# Akkermansia muciniphila Amuc_0984 4Fe-4S ferredoxin iron-sulfur binding domain protein

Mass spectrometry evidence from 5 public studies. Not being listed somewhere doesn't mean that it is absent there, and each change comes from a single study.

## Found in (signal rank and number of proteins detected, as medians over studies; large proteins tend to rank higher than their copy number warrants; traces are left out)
  cultured cells; rank 97 of 710 (3 studies, 87 to 150)
  feces (Mus musculus with Bacteroides caecimuris with Akkermansia muciniphila); rank 580 of 3900 (1 study)

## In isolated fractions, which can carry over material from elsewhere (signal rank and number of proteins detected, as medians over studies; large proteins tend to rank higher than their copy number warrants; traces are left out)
  cultured cells, extracellular vesicles; rank 290 of 1200 (1 study)

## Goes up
  feces of gnotobiotic mice colonized with Bacteroides caecimuris | added Akkermansia muciniphila vs Bacteroides caecimuris alone, in control mice | quantified only in wild type, +Akkermansia (n=6)
  feces of gnotobiotic mice colonized with Bacteroides caecimuris | added Akkermansia muciniphila vs Bacteroides caecimuris alone, in Hsp60-deleted mice | quantified only in Hsp60 deletion, +Akkermansia (n=6)

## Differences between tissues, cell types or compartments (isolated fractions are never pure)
  secreted fractions of Akkermansia muciniphila culture medium | extracellular vesicles vs EV-free supernatant | 3.6× higher (n=3)